SM 18:1;O2/16:1

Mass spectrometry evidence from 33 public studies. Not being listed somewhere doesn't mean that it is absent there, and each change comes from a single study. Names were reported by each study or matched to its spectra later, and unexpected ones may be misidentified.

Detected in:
blood plasma (Homo sapiens): 4 studies
blood plasma (Mus musculus): 4 studies
feces (Homo sapiens): 2 studies
cecal contents (Mus musculus): 2 studies
right ventricle (Ovis aries): 2 studies
MDA-MB-468 cells (Homo sapiens): 1 study
subcutaneous adipose tissue (Homo sapiens): 1 study
visceral adipose tissue (Homo sapiens): 1 study
blood serum (Homo sapiens): 1 study
SKOV3IP1 cells (Homo sapiens): 1 study
adipocytes (Homo sapiens): 1 study
melanoma xenograft tumor (Homo sapiens with Mus musculus): 1 study
esophagus (Homo sapiens): 1 study
brain organoids (Homo sapiens): 1 study
U2OS cells (Homo sapiens): 1 study
T3M4 cells (Homo sapiens): 1 study
Hep3B cells (Homo sapiens): 1 study
blood serum (Mus musculus): 1 study
liver (Mus musculus): 1 study
liver tumor (Mus musculus): 1 study
cortical neurons (Mus musculus): 1 study
cerebral cortex (Mus musculus): 1 study
CD4+ T cells (Mus musculus): 1 study
portal vein plasma (Mus musculus): 1 study
spleen (Myotis lucifugus): 1 study
spleen (Myotis lucifugus with Pseudogymnoascus destructans): 1 study
white adipose tissue (Myotis lucifugus): 1 study
blood plasma (Rattus norvegicus): 1 study
feces (microbial community with Homo sapiens): 1 study

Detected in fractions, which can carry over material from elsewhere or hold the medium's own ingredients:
corpus luteum, lipid droplets (Bos taurus): 1 study
SH-SY5Y cells, endolysosomes (Homo sapiens): 1 study
U2OS cells, mitochondria (Homo sapiens): 1 study
U2OS cells, SMA-solubilized mitochondrial membranes (Homo sapiens): 1 study
frontal cortex, extracellular vesicles (Homo sapiens): 1 study

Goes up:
long-chain triglyceride ketogenic diet vs control diet [plasma of mice bearing A375 human melanoma xenografts]: 1.7× (n=11)
LCT-MCT ketogenic diet vs control diet [plasma of mice bearing A375 human melanoma xenografts]: 1.6× (n=10)
long-chain triglyceride ketogenic diet vs control diet [plasma of mice bearing WM3000 human melanoma xenografts]: 1.9× (n=12)
LCT-MCT ketogenic diet vs control diet [plasma of mice bearing WM3000 human melanoma xenografts]: 1.7× (n=12); this study has 4 more such comparisons
vancomycin vs placebo, both on high-fat diet [cecal contents of C57BL/6J mice]: 16× (n=4)
colorectal cancer vs healthy controls [human feces]: 8× (n=30)

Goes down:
PTEN and TP53 knockout vs wild type, both 4 months old [human iPSC-derived brain organoids]: 2.9× (n=5)
PTEN, TP53, CDKN2A and CDKN2B knockout vs wild type, both 4 months old [human iPSC-derived brain organoids]: 2.6× (n=5)
vegan diet vs omnivore diet [stool of healthy adult volunteers]: 2.3× (n=8)
age 2 months vs birth [feces of infants and young children]: 27× (n=40)
age 6 months vs birth [feces of infants and young children]: 13× (n=40)
age 24 months vs birth [feces of infants and young children]: 25× (n=40)

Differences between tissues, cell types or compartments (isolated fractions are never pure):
visceral vs subcutaneous adipose tissue [adipose tissue from colorectal cancer patients]: 1.7× lower (n=59)